**Transient receptor potential cation channel subfamily M member 7 (Trpm7), Rattus norvegicus**

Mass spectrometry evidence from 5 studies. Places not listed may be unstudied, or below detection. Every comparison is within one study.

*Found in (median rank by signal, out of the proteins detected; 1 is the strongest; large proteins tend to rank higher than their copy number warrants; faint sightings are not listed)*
INS-1E cells — #2900 of 10000 (1 study)
bone marrow mesenchymal stromal cells — #4800 of 7300 (1 study)
neurointermediate lobe of pituitary — #5200 of 7800 (1 study)

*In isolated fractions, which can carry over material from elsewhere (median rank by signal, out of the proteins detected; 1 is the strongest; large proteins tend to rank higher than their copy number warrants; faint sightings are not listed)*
L6 myoblasts, membranes — #1000 of 6200 (1 study)
INS-1E cells, nucleus — #1400 of 9300 (1 study)
INS-1E cells, membranes — #2100 of 9300 (1 study)

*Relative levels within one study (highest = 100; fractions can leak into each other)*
fractions of INS-1E cells: nucleus 100, membranes 41, whole 27

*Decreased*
membrane-enriched fraction of rat L6 myoblast cell line differentiated into myotubes; 3 days of differentiation vs undifferentiated myoblasts: 1.5x (n=3)
membrane-enriched fraction of rat L6 myoblast cell line differentiated into myotubes; 7-day myotubes vs undifferentiated myoblasts: 1.8x (n=3)

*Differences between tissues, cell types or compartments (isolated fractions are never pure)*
Rattus norvegicus INS-1E cells; nucleus vs total lysate: 3.6x higher (n=3)

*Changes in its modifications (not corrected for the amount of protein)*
S1403 phosphorylation (Q925B3): differentiated rat L6 myotubes; hyperosmotic stress vs untreated: 4.3x lower (n=3)
S1406 phosphorylation (Q925B3): differentiated rat L6 myotubes; hyperosmotic stress vs untreated: 2.2x lower (n=3)
S554 phosphorylation (Q925B3): differentiated rat L6 myotubes; DNP vs untreated: 2.9x higher (n=4)